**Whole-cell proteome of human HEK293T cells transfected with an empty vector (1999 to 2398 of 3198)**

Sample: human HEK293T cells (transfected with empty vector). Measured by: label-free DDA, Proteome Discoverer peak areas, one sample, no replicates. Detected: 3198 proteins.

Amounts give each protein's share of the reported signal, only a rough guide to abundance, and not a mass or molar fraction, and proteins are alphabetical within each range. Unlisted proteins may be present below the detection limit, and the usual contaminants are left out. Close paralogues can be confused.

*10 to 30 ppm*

| gene | protein id | protein name |
| --- | --- | --- |
| AAGAB | Q6PD74 | Alpha- and gamma-adaptin-binding protein p34 |
| AAR2 | Q9Y312 | Protein AAR2 homolog |
| AASS | Q9UDR5 | Alpha-aminoadipic semialdehyde synthase, mitochondrial |
| AATF | Q9NY61 | Protein AATF |
| ABHD10 | Q9NUJ1 | Palmitoyl-protein thioesterase ABHD10, mitochondrial |
| ABI1 | Q8IZP0 | Abl interactor 1 |
| ABI2 | Q9NYB9 | Abl interactor 2 |
| ABRACL | Q9P1F3 | Costars family protein ABRACL |
| ACTR5 | Q9H9F9 | Actin-related protein 5 |
| ADD2 | P35612 | Beta-adducin |
| ADPRS | Q9NX46 | ADP-ribosylhydrolase ARH3 |
| AGK | Q53H12 | Acylglycerol kinase, mitochondrial |
| AHCTF1 | Q8WYP5 | Protein ELYS |
| AHCYL2 | Q96HN2 | Adenosylhomocysteinase 3 |
| AHNAK | Q09666 | Neuroblast differentiation-associated protein AHNAK |
| ALDH16A1 | Q8IZ83 | Aldehyde dehydrogenase family 16 member A1 |
| ALG5 | Q9Y673 | Dolichyl-phosphate beta-glucosyltransferase |
| ANK2 | Q01484 | Ankyrin-2 |
| ANKHD1 | Q8IWZ3 | Ankyrin repeat and KH domain-containing protein 1 |
| ANKRD17 | O75179 | Ankyrin repeat domain-containing protein 17 |
| APIP | Q96GX9 | Methylthioribulose-1-phosphate dehydratase |
| ARFIP1 | P53367 | Arfaptin-1 |
| ARHGAP1 | Q07960 | Rho GTPase-activating protein 1 |
| ARHGAP17 | Q68EM7 | Rho GTPase-activating protein 17 |
| ARID3A | Q99856 | AT-rich interactive domain-containing protein 3A |
| ARIH1 | Q9Y4X5 | E3 ubiquitin-protein ligase ARIH1 |
| ARL6IP4 | Q66PJ3 | ADP-ribosylation factor-like protein 6-interacting protein 4 |
| ARRB1 | P49407 | Beta-arrestin-1 |
| ASH2L | Q9UBL3 | Set1/Ash2 histone methyltransferase complex subunit ASH2 |
| ASPH | Q12797 | Aspartyl/asparaginyl beta-hydroxylase |
| ATG4B | Q9Y4P1 | Cysteine protease ATG4B |
| ATG7 | O95352 | Ubiquitin-like modifier-activating enzyme ATG7 |
| ATL3 | Q6DD88 | Atlastin-3 |
| ATP2B1 | P20020 | Plasma membrane calcium-transporting ATPase 1 |
| ATP6V0A1 | Q93050 | V-type proton ATPase 116 kDa subunit a 1 |
| ATXN2 | Q99700 | Ataxin-2 |
| BASP1 | P80723 | Brain acid soluble protein 1 |
| BCKDHA | P12694 | 2-oxoisovalerate dehydrogenase subunit alpha, mitochondrial |
| BICD2 | Q8TD16 | Protein bicaudal D homolog 2 |
| BMS1 | Q14692 | Ribosome biogenesis protein BMS1 homolog |
| BOD1L1 | Q8NFC6 | Biorientation of chromosomes in cell division protein 1-like 1 |
| BPTF | Q12830 | Nucleosome-remodeling factor subunit BPTF |
| BRD8 | Q9H0E9 | Bromodomain-containing protein 8 |
| BROX | Q5VW32 | BRO1 domain-containing protein BROX |
| BYSL | Q13895 | Bystin |
| C19orf25 | Q9UFG5 | UPF0449 protein C19orf25 |
| CBX2 | Q14781 | Chromobox protein homolog 2 |
| CBX8 | Q9HC52 | Chromobox protein homolog 8 |
| CCDC124 | Q96CT7 | Coiled-coil domain-containing protein 124 |
| CCDC51 | Q96ER9 | Mitochondrial potassium channel |
| CCNB1 | P14635 | G2/mitotic-specific cyclin-B1 |
| CD2AP | Q9Y5K6 | CD2-associated protein |
| CDK5RAP3 | Q96JB5 | CDK5 regulatory subunit-associated protein 3 |
| CEBPZ | Q03701 | CCAAT/enhancer-binding protein zeta |
| CEP170 | Q5SW79 | Centrosomal protein of 170 kDa |
| CFDP1 | Q9UEE9 | Craniofacial development protein 1 |
| CHAF1B | Q13112 | Chromatin assembly factor 1 subunit B |
| CHAMP1 | Q96JM3 | Chromosome alignment-maintaining phosphoprotein 1 |
| CHLSN | Q9BRJ6 | Protein cholesin |
| CHMP2B | Q9UQN3 | Charged multivesicular body protein 2b |
| CHMP5 | Q9NZZ3 | Charged multivesicular body protein 5 |
| CHMP6 | Q96FZ7 | Charged multivesicular body protein 6 |
| CLUH | O75153 | Clustered mitochondria protein homolog |
| CNOT2 | Q9NZN8 | CCR4-NOT transcription complex subunit 2 |
| COA7 | Q96BR5 | Cytochrome c oxidase assembly factor 7 |
| COPS5 | Q92905 | COP9 signalosome complex subunit 5 |
| COX7A2L | O14548 | Cytochrome c oxidase subunit 7A2-like, mitochondrial |
| CPVL | Q9H3G5 | Probable serine carboxypeptidase CPVL |
| CRK | P46108 | Adapter molecule crk |
| CRYZ | Q08257 | Quinone oxidoreductase |
| CSK | P41240 | Tyrosine-protein kinase CSK |
| CTCF | P49711 | Transcriptional repressor CTCF |
| CTPS2 | Q9NRF8 | CTP synthase 2 |
| CUL1 | Q13616 | Cullin-1 |
| CUSTOS | Q96C57 | Protein CUSTOS |
| CYC1 | P08574 | Cytochrome c1, heme protein, mitochondrial |
| CYP51A1 | Q16850 | Lanosterol 14-alpha demethylase |
| DAP3 | P51398 | Small ribosomal subunit protein mS29 |
| DARS2 | Q6PI48 | Aspartate--tRNA ligase, mitochondrial |
| DDAH1 | O94760 | N(G),N(G)-dimethylarginine dimethylaminohydrolase 1 |
| DDRGK1 | Q96HY6 | DDRGK domain-containing protein 1 |
| DDX10 | Q13206 | Probable ATP-dependent RNA helicase DDX10 |
| DDX28 | Q9NUL7 | Probable ATP-dependent RNA helicase DDX28 |
| DDX52 | Q9Y2R4 | Probable ATP-dependent RNA helicase DDX52 |
| DDX54 | Q8TDD1 | ATP-dependent RNA helicase DDX54 |
| DHRS7B | Q6IAN0 | Dehydrogenase/reductase SDR family member 7B |
| DHX36 | Q9H2U1 | ATP-dependent DNA/RNA helicase DHX36 |
| DHX37 | Q8IY37 | Probable ATP-dependent RNA helicase DHX37 |
| DHX38 | Q92620 | Pre-mRNA-splicing factor ATP-dependent RNA helicase PRP16 |
| DIDO1 | Q9BTC0 | Death-inducer obliterator 1 |
| DIMT1 | Q9UNQ2 | Dimethyladenosine transferase |
| DNAAF10 | Q96MX6 | Dynein axonemal assembly factor 10 |
| DNAJA3 | Q96EY1 | DnaJ homolog subfamily A member 3, mitochondrial |
| DNTTIP2 | Q5QJE6 | Deoxynucleotidyltransferase terminal-interacting protein 2 |
| DOCK7 | Q96N67 | Dedicator of cytokinesis protein 7 |
| DPH2 | Q9BQC3 | 2-(3-amino-3-carboxypropyl)histidine synthase subunit 2 |
| DPYSL4 | O14531 | Dihydropyrimidinase-related protein 4 |
| DTD1 | Q8TEA8 | D-aminoacyl-tRNA deacylase 1 |
| DUSP9 | Q99956 | Dual specificity protein phosphatase 9 |
| DYNC1LI2 | O43237 | Cytoplasmic dynein 1 light intermediate chain 2 |
| ECI2 | O75521 | Enoyl-CoA delta isomerase 2 |
| EGLN1 | Q9GZT9 | Egl nine homolog 1 |
| EIF2B4 | Q9UI10 | Translation initiation factor eIF2B subunit delta |
| EMC7 | Q9NPA0 | Endoplasmic reticulum membrane protein complex subunit 7 |
| EPN1 | Q9Y6I3 | Epsin-1 |
| ERVK3-1 | B3KNS4 | Endogenous retrovirus group K3 member 1 |
| EXOC1 | Q9NV70 | Exocyst complex component 1 |
| EXOSC7 | Q15024 | Exosome complex component RRP42 |
| FAH | P16930 | Fumarylacetoacetase |
| FIS1 | Q9Y3D6 | Mitochondrial fission 1 protein |
| FKBP10 | Q96AY3 | Peptidyl-prolyl cis-trans isomerase FKBP10 |
| FKBP2 | P26885 | Peptidyl-prolyl cis-trans isomerase FKBP2 |
| FKBP7 | Q9Y680 | Peptidyl-prolyl cis-trans isomerase FKBP7 |
| FLII | Q13045 | Protein flightless-1 homolog |
| FOXC1 | Q12948 | Forkhead box protein C1 |
| FSD1 | Q9BTV5 | Fibronectin type III and SPRY domain-containing protein 1 |
| FTH1 | P02794 | Ferritin heavy chain |
| FXN | Q16595 | Frataxin, mitochondrial |
| GABARAPL2 | P60520 | Gamma-aminobutyric acid receptor-associated protein-like 2 |
| GALK1 | P51570 | Galactokinase |
| GALNT2 | Q10471 | Polypeptide N-acetylgalactosaminyltransferase 2 |
| GEMIN5 | Q8TEQ6 | Gem-associated protein 5 |
| GET3 | O43681 | ATPase GET3 |
| GGA2 | Q9UJY4 | ADP-ribosylation factor-binding protein GGA2 |
| GGA3 | Q9NZ52 | ADP-ribosylation factor-binding protein GGA3 |
| GINS3 | Q9BRX5 | DNA replication complex GINS protein PSF3 |
| GLB1 | P16278 | Beta-galactosidase |
| GLYR1 | Q49A26 | Cytokine-like nuclear factor N-PAC |
| GNL1 | P36915 | Guanine nucleotide-binding protein-like 1 |
| GNL2 | Q13823 | Nucleolar GTP-binding protein 2 |
| GOLGB1 | Q14789 | Golgin subfamily B member 1 |
| GPD1L | Q8N335 | Glycerol-3-phosphate dehydrogenase 1-like protein |
| GPD2 | P43304 | Glycerol-3-phosphate dehydrogenase, mitochondrial |
| GPT2 | Q8TD30 | Alanine aminotransferase 2 |
| GTF2A1 | P52655 | Transcription initiation factor IIA subunit 1 |
| GTF3C1 | Q12789 | General transcription factor 3C polypeptide 1 |
| HAGH | Q16775 | Hydroxyacylglutathione hydrolase, mitochondrial |
| HEATR1 | Q9H583 | HEAT repeat-containing protein 1 |
| HLA-B | P01889 | HLA class I histocompatibility antigen, B alpha chain |
| HMG20A | Q9NP66 | High mobility group protein 20A |
| HMGA2 | P52926 | High mobility group protein HMGI-C |
| HMGN1 | P05114 | Non-histone chromosomal protein HMG-14 |
| HSCB | Q8IWL3 | Iron-sulfur cluster co-chaperone protein HscB |
| HTRA2 | O43464 | Serine protease HTRA2, mitochondrial |
| IAH1 | Q2TAA2 | Isoamyl acetate-hydrolyzing esterase 1 homolog |
| IBA57 | Q5T440 | Iron-sulfur cluster assembly factor IBA57, mitochondrial |
| IFIT5 | Q13325 | Interferon-induced protein with tetratricopeptide repeats 5 |
| IGBP1 | P78318 | Immunoglobulin-binding protein 1 |
| ILK | Q13418 | Scaffold protein ILK |
| INTS14 | Q96SY0 | Integrator complex subunit 14 |
| ITCH | Q96J02 | E3 ubiquitin-protein ligase Itchy homolog |
| ITPK1 | Q13572 | Inositol-tetrakisphosphate 1-kinase |
| IVD | P26440 | Isovaleryl-CoA dehydrogenase, mitochondrial |
| IWS1 | Q96ST2 | Protein IWS1 homolog |
| JMJD6 | Q6NYC1 | Bifunctional arginine demethylase and lysyl-hydroxylase JMJD6 |
| KCTD15 | Q96SI1 | BTB/POZ domain-containing protein KCTD15 |
| KDM1A | O60341 | Lysine-specific histone demethylase 1A |
| KGD4 | P82909 | Alpha-ketoglutarate dehydrogenase component 4 |
| KIF23 | H7BYN4 | Kinesin-like protein |
| KIF4A | O95239 | Chromosome-associated kinesin KIF4A |
| KLC4 | Q9NSK0 | Kinesin light chain 4 |
| KTI12 | Q96EK9 | Protein KTI12 homolog |
| LAMTOR1 | Q6IAA8 | Ragulator complex protein LAMTOR1 |
| LAMTOR2 | Q9Y2Q5 | Ragulator complex protein LAMTOR2 |
| LAMTOR5 | O43504 | Ragulator complex protein LAMTOR5 |
| LARP4B | Q92615 | La-related protein 4B |
| LARP7 | Q4G0J3 | La-related protein 7 |
| LAS1L | Q9Y4W2 | Ribosomal biogenesis protein LAS1L |
| LIG3 | P49916 | DNA ligase 3 |
| LIN28B | Q6ZN17 | Protein lin-28 homolog B |
| LMAN2 | Q12907 | Vesicular integral-membrane protein VIP36 |
| LOC102724159 | A0A0B4J2E5 | Uncharacterized protein |
| LRATD2 | Q96KN1 | Protein LRATD2 |
| LZTFL1 | Q9NQ48 | Leucine zipper transcription factor-like protein 1 |
| MAP2K3 | P46734 | Dual specificity mitogen-activated protein kinase kinase 3 |
| MAP4K4 | O95819 | Mitogen-activated protein kinase kinase kinase kinase 4 |
| MAP7D1 | Q3KQU3 | MAP7 domain-containing protein 1 |
| MAPRE2 | Q15555 | Microtubule-associated protein RP/EB family member 2 |
| MAPRE3 | Q9UPY8 | Microtubule-associated protein RP/EB family member 3 |
| MARK2 | Q7KZI7 | Serine/threonine-protein kinase MARK2 |
| MAX | P61244 | Protein max |
| MCAT | Q8IVS2 | Malonyl-CoA-acyl carrier protein transacylase, mitochondrial |
| MCCC1 | Q96RQ3 | Methylcrotonoyl-CoA carboxylase subunit alpha, mitochondrial |
| MCMBP | Q9BTE3 | Mini-chromosome maintenance complex-binding protein |
| MCRIP1 | C9JLW8 | Mapk-regulated corepressor-interacting protein 1 |
| MED4 | Q9NPJ6 | Mediator of RNA polymerase II transcription subunit 4 |
| MEPCE | Q7L2J0 | 7SK snRNA methylphosphate capping enzyme |
| MKLN1 | Q9UL63 | Muskelin |
| MLF2 | Q15773 | Myeloid leukemia factor 2 |
| MRPL13 | Q9BYD1 | Large ribosomal subunit protein uL13m |
| MRPL14 | Q6P1L8 | Large ribosomal subunit protein uL14m |
| MRPL16 | Q9NX20 | Large ribosomal subunit protein uL16m |
| MRPL17 | Q9NRX2 | Large ribosomal subunit protein bL17m |
| MRPL19 | P49406 | Large ribosomal subunit protein bL19m |
| MRPL24 | Q96A35 | Large ribosomal subunit protein uL24m |
| MRPL27 | Q9P0M9 | Large ribosomal subunit protein bL27m |
| MRPL38 | Q96DV4 | Large ribosomal subunit protein mL38 |
| MRPL39 | Q9NYK5 | Large ribosomal subunit protein mL39 |
| MRPL44 | Q9H9J2 | Large ribosomal subunit protein mL44 |
| MRPL47 | Q9HD33 | Large ribosomal subunit protein uL29m |
| MRPL48 | Q96GC5 | Large ribosomal subunit protein mL48 |
| MRPL49 | Q13405 | Large ribosomal subunit protein mL49 |
| MRPL53 | Q96EL3 | Large ribosomal subunit protein mL53 |
| MRPL55 | Q7Z7F7 | Large ribosomal subunit protein mL55 |
| MTMR1 | Q13613 | Phosphatidylinositol-3-phosphate phosphatase MTMR1 |
| MTX2 | O75431 | Metaxin-2 |
| MYEF2 | Q9P2K5 | Myelin expression factor 2 |
| MYO1D | O94832 | Unconventional myosin-Id |
| NAA25 | Q14CX7 | N-alpha-acetyltransferase 25, NatB auxiliary subunit |
| NAA35 | Q5VZE5 | N-alpha-acetyltransferase 35, NatC auxiliary subunit |
| NCBP3 | Q53F19 | Nuclear cap-binding protein subunit 3 |
| NCKAP1 | Q9Y2A7 | Nck-associated protein 1 |
| NDC1 | Q9BTX1 | Nucleoporin NDC1 |
| NDUFA12 | Q9UI09 | NADH dehydrogenase [ubiquinone] 1 alpha subcomplex subunit 12 |
| NDUFB3 | O43676 | NADH dehydrogenase [ubiquinone] 1 beta subcomplex subunit 3 |
| NELFA | Q9H3P2 | Negative elongation factor A |
| NFS1 | Q9Y697 | Cysteine desulfurase |
| NIBAN2 | Q96TA1 | Protein Niban 2 |
| NIPSNAP3A | Q9UFN0 | Protein NipSnap homolog 3A |
| NMD3 | Q96D46 | 60S ribosomal export protein NMD3 |
| NOL10 | Q9BSC4 | Nucleolar protein 10 |
| NOL11 | Q9H8H0 | Nucleolar protein 11 |
| NOL9 | Q5SY16 | Polynucleotide 5'-hydroxyl-kinase NOL9 |
| NPLOC4 | Q8TAT6 | Nuclear protein localization protein 4 homolog |
| NUDT3 | O95989 | Diphosphoinositol polyphosphate phosphohydrolase 1 |
| NUP133 | Q8WUM0 | Nuclear pore complex protein Nup133 |
| NUP188 | Q5SRE5 | Nucleoporin NUP188 |
| NUP205 | Q92621 | Nuclear pore complex protein Nup205 |
| NUP42 | O15504 | Nucleoporin NUP42 |
| NUP58 | Q9BVL2 | Nucleoporin p58/p45 |
| NUP88 | Q99567 | Nuclear pore complex protein Nup88 |
| NXN | Q6DKJ4 | Nucleoredoxin |
| OGT | O15294 | UDP-N-acetylglucosamine--peptide N-acetylglucosaminyltransferase 110 kDa subunit |
| OSBP | P22059 | Oxysterol-binding protein 1 |
| PALS2 | Q9NZW5 | Protein PALS2 |
| PATL1 | Q86TB9 | Protein PAT1 homolog 1 |
| PBRM1 | Q86U86 | Protein polybromo-1 |
| PBX1 | P40424 | Pre-B-cell leukemia transcription factor 1 |
| PBX2 | P40425 | Pre-B-cell leukemia transcription factor 2 |
| PC | P11498 | Pyruvate carboxylase, mitochondrial |
| PDCL3 | Q9H2J4 | Phosducin-like protein 3 |
| PDS5A | Q29RF7 | Sister chromatid cohesion protein PDS5 homolog A |
| PDXDC1 | Q6P996 | Pyridoxal-dependent decarboxylase domain-containing protein 1 |
| PDXP | Q96GD0 | Chronophin |
| PEA15 | Q15121 | Astrocytic phosphoprotein PEA-15 |
| PEF1 | Q9UBV8 | Peflin |
| PELO | Q9BRX2 | Protein pelota homolog |
| PEPD | P12955 | Xaa-Pro dipeptidase |
| PHACTR4 | Q8IZ21 | Phosphatase and actin regulator 4 |
| PLAA | Q9Y263 | Phospholipase A-2-activating protein |
| PLCG1 | P19174 | 1-phosphatidylinositol 4,5-bisphosphate phosphodiesterase gamma-1 |
| PMVK | Q15126 | Phosphomevalonate kinase |
| POFUT1 | Q9H488 | GDP-fucose protein O-fucosyltransferase 1 |
| POLA2 | Q14181 | DNA polymerase alpha subunit B |
| POLR2A | P24928 | DNA-directed RNA polymerase II subunit RPB1 |
| POLR3A | O14802 | DNA-directed RNA polymerase III subunit RPC1 |
| POM121C | A8CG34 | Nuclear envelope pore membrane protein POM 121C |
| POR | P16435 | NADPH--cytochrome P450 reductase |
| POU2F1 | P14859 | POU domain, class 2, transcription factor 1 |
| PPAN | Q9NQ55 | Suppressor of SWI4 1 homolog |
| PPFIA1 | Q13136 | Liprin-alpha-1 |
| PPIG | Q13427 | Peptidyl-prolyl cis-trans isomerase G |
| PPIL4 | Q8WUA2 | Peptidyl-prolyl cis-trans isomerase-like 4 |
| PPP1R11 | O60927 | E3 ubiquitin-protein ligase PPP1R11 |
| PPP2R1B | P30154 | Serine/threonine-protein phosphatase 2A 65 kDa regulatory subunit A beta isoform |
| PPP3CA | Q08209 | Protein phosphatase 3 catalytic subunit alpha |
| PPP6R1 | Q9UPN7 | Serine/threonine-protein phosphatase 6 regulatory subunit 1 |
| PPP6R3 | Q5H9R7 | Serine/threonine-protein phosphatase 6 regulatory subunit 3 |
| PRAF2 | O60831 | PRA1 family protein 2 |
| PRC1 | O43663 | Protein regulator of cytokinesis 1 |
| PREP | P48147 | Prolyl endopeptidase |
| PRIM1 | P49642 | DNA primase small subunit |
| PRIM2 | P49643 | DNA primase large subunit |
| PRKRA | O75569 | Interferon-inducible double-stranded RNA-dependent protein kinase activator A |
| PRP4K | Q13523 | Serine/threonine-protein kinase PRP4 homolog |
| PRPF38A | Q8NAV1 | Pre-mRNA-splicing factor 38A |
| PRRC2B | Q5JSZ5 | Protein PRRC2B |
| PSMG1 | O95456 | Proteasome assembly chaperone 1 |
| PSMG4 | Q5JS54 | Proteasome assembly chaperone 4 |
| PUM2 | Q8TB72 | Pumilio homolog 2 |
| PURB | Q96QR8 | Transcriptional regulator protein Pur-beta |
| PUS1 | Q9Y606 | Pseudouridylate synthase 1 homolog |
| PYCR3 | Q53H96 | Pyrroline-5-carboxylate reductase 3 |
| RAB3GAP1 | Q15042 | Rab3 GTPase-activating protein catalytic subunit |
| RAD54L2 | Q9Y4B4 | Helicase ARIP4 |
| RAP1GDS1 | P52306 | Rap1 GTPase-GDP dissociation stimulator 1 |
| RAVER1 | Q8IY67 | Ribonucleoprotein PTB-binding 1 |
| RBM28 | Q9NW13 | RNA-binding protein 28 |
| RBM33 | Q96EV2 | RNA-binding protein 33 |
| RBM7 | Q9Y580 | RNA-binding protein 7 |
| RBMS1 | P29558 | RNA-binding motif, single-stranded-interacting protein 1 |
| RCOR1 | Q9UKL0 | REST corepressor 1 |
| RDH11 | Q8TC12 | Retinol dehydrogenase 11 |
| RECQL | P46063 | ATP-dependent DNA helicase Q1 |
| RELA | Q04206 | Transcription factor p65 |
| REXO4 | Q9GZR2 | RNA exonuclease 4 |
| RHEB | Q15382 | GTP-binding protein Rheb |
| RNASEH2A | O75792 | Ribonuclease H2 subunit A |
| RNF113A | O15541 | E3 ubiquitin-protein ligase RNF113A |
| RNF114 | Q9Y508 | E3 ubiquitin-protein ligase RNF114 |
| RNF20 | Q5VTR2 | E3 ubiquitin-protein ligase BRE1A |
| RNF40 | O75150 | E3 ubiquitin-protein ligase BRE1B |
| RNMT | O43148 | mRNA cap guanine-N(7) methyltransferase |
| RPRD2 | Q5VT52 | Regulation of nuclear pre-mRNA domain-containing protein 2 |
| RPS6KA1 | Q15418 | Ribosomal protein S6 kinase alpha-1 |
| RRP12 | Q5JTH9 | RRP12-like protein |
| RRP8 | O43159 | Ribosomal RNA-processing protein 8 |
| RSRC2 | Q7L4I2 | Arginine/serine-rich coiled-coil protein 2 |
| RTCA | O00442 | RNA 3'-terminal phosphate cyclase |
| RUFY1 | Q96T51 | RUN and FYVE domain-containing protein 1 |
| RWDD1 | Q9H446 | RWD domain-containing protein 1 |
| S100A13 | Q99584 | Protein S100-A13 |
| S100B | P04271 | Protein S100-B |
| SAP18 | O00422 | Histone deacetylase complex subunit SAP18 |
| SAR1B | Q9Y6B6 | Small COPII coat GTPase SAR1B |
| SARM1 | Q6SZW1 | NAD(+) hydrolase SARM1 |
| SARS2 | Q9NP81 | Serine--tRNA ligase, mitochondrial |
| SCAF4 | O95104 | SR-related and CTD-associated factor 4 |
| SCCPDH | Q8NBX0 | Saccharopine dehydrogenase-like oxidoreductase |
| SCO2 | O43819 | Protein SCO2 homolog, mitochondrial |
| SCYL1 | Q96KG9 | N-terminal kinase-like protein |
| SDF4 | Q9BRK5 | 45 kDa calcium-binding protein |
| SEC16A | O15027 | Protein transport protein Sec16A |
| SEC24C | P53992 | Protein transport protein Sec24C |
| SENP3 | Q9H4L4 | Sentrin-specific protease 3 |
| SH3GLB2 | Q9NR46 | Endophilin-B2 |
| SHTN1 | A0MZ66 | Shootin-1 |
| SKIC2 | Q15477 | Superkiller complex protein 2 |
| SLC25A22 | Q9H936 | Mitochondrial glutamate carrier 1 |
| SLC27A4 | Q6P1M0 | Long-chain fatty acid transport protein 4 |
| SMARCAD1 | Q9H4L7 | SWI/SNF-related matrix-associated actin-dependent regulator of chromatin subfamily A containing DEAD/H box 1 |
| SMARCB1 | Q12824 | SWI/SNF-related matrix-associated actin-dependent regulator of chromatin subfamily B member 1 |
| SMARCD1 | Q96GM5 | SWI/SNF-related matrix-associated actin-dependent regulator of chromatin subfamily D member 1 |
| SMCHD1 | A6NHR9 | Structural maintenance of chromosomes flexible hinge domain-containing protein 1 |
| SNAP23 | O00161 | Synaptosomal-associated protein 23 |
| SNCA | P37840 | Alpha-synuclein |
| SNX27 | Q96L92 | Sorting nexin-27 |
| SP1 | P08047 | Transcription factor Sp1 |
| SPAG7 | O75391 | Sperm-associated antigen 7 |
| SPART | Q8N0X7 | Spartin |
| SPAST | Q9UBP0 | Spastin |
| SPATS2 | Q86XZ4 | Spermatogenesis-associated serine-rich protein 2 |
| SPEN | Q96T58 | Msx2-interacting protein |
| SRXN1 | Q9BYN0 | Sulfiredoxin-1 |
| STAU2 | Q9NUL3 | Double-stranded RNA-binding protein Staufen homolog 2 |
| STRN | O43815 | Striatin |
| STRN3 | Q13033 | Striatin-3 |
| STX4 | Q12846 | Syntaxin-4 |
| STXBP1 | P61764 | Syntaxin-binding protein 1 |
| SUGP2 | Q8IX01 | SURP and G-patch domain-containing protein 2 |
| SURF6 | O75683 | Surfeit locus protein 6 |
| TARS2 | Q9BW92 | Threonine--tRNA ligase, mitochondrial |
| TBC1D10B | Q4KMP7 | TBC1 domain family member 10B |
| TBC1D13 | Q9NVG8 | TBC1 domain family member 13 |
| TBL1XR1 | Q9BZK7 | F-box-like/WD repeat-containing protein TBL1XR1 |
| TBRG4 | Q969Z0 | FAST kinase domain-containing protein 4 |
| TERF2 | Q15554 | Telomeric repeat-binding factor 2 |
| TFIP11 | Q9UBB9 | Tuftelin-interacting protein 11 |
| TKFC | Q3LXA3 | Triokinase/FMN cyclase |
| TLE1 | Q04724 | Transducin-like enhancer protein 1 |
| TNKS1BP1 | Q9C0C2 | 182 kDa tankyrase-1-binding protein |
| TOLLIP | Q9H0E2 | Toll-interacting protein |
| TPP2 | P29144 | Tripeptidyl-peptidase 2 |
| TRIM25 | Q14258 | E3 ubiquitin/ISG15 ligase TRIM25 |
| TRMT5 | Q32P41 | tRNA (guanine(37)-N(1))-methyltransferase |
| TRMT61A | Q96FX7 | tRNA (adenine(58)-N(1))-methyltransferase catalytic subunit TRMT61A |
| TWF1 | Q12792 | Twinfilin-1 |
| TXLNG | Q9NUQ3 | Gamma-taxilin |
| TXNDC12 | O95881 | Thioredoxin domain-containing protein 12 |
| UAP1L1 | Q3KQV9 | UDP-N-acetylhexosamine pyrophosphorylase-like protein 1 |
| UBA6 | A0AVT1 | Ubiquitin-like modifier-activating enzyme 6 |
| UBE2C | O00762 | Ubiquitin-conjugating enzyme E2 C |
| UBE2G1 | P62253 | Ubiquitin-conjugating enzyme E2 G1 |
| UBE2G2 | P60604 | Ubiquitin-conjugating enzyme E2 G2 |
| UBE2Q1 | Q7Z7E8 | Ubiquitin-conjugating enzyme E2 Q1 |
| UBE2Z | Q9H832 | Ubiquitin-conjugating enzyme E2 Z |
| UFL1 | O94874 | E3 UFM1-protein ligase 1 |
| UHRF1 | Q96T88 | E3 ubiquitin-protein ligase UHRF1 |
| UNG | P13051 | Uracil-DNA glycosylase |
| UPF2 | Q9HAU5 | Regulator of nonsense transcripts 2 |
| UQCC2 | Q9BRT2 | Ubiquinol-cytochrome c reductase complex assembly factor 2 |
| USP48 | Q86UV5 | Ubiquitin carboxyl-terminal hydrolase 48 |
| UTP14A | Q9BVJ6 | U3 small nucleolar RNA-associated protein 14 homolog A |
| UTP15 | Q8TED0 | U3 small nucleolar RNA-associated protein 15 homolog |
| UTP18 | Q9Y5J1 | U3 small nucleolar RNA-associated protein 18 homolog |
| UTP3 | Q9NQZ2 | Something about silencing protein 10 |
| VAMP2 | P63027 | Vesicle-associated membrane protein 2 |
| VASP | P50552 | Vasodilator-stimulated phosphoprotein |
| WBP2 | Q969T9 | WW domain-binding protein 2 |
| WDR26 | Q9H7D7 | WD repeat-containing protein 26 |
| WDR36 | Q8NI36 | WD repeat-containing protein 36 |
| WDR70 | Q9NW82 | WD repeat-containing protein 70 |
| WDR75 | Q8IWA0 | WD repeat-containing protein 75 |
| WNK1 | Q9H4A3 | Serine/threonine-protein kinase WNK1 |
| YME1L1 | Q96TA2 | ATP-dependent zinc metalloprotease YME1L1 |
| YTHDC1 | Q96MU7 | YTH domain-containing protein 1 |
| YTHDF1 | Q9BYJ9 | YTH domain-containing family protein 1 |
| YTHDF3 | Q7Z739 | YTH domain-containing family protein 3 |
| ZNF512 | Q96ME7 | Zinc finger protein 512 |
| ZRANB2 | O95218 | Zinc finger Ran-binding domain-containing protein 2 |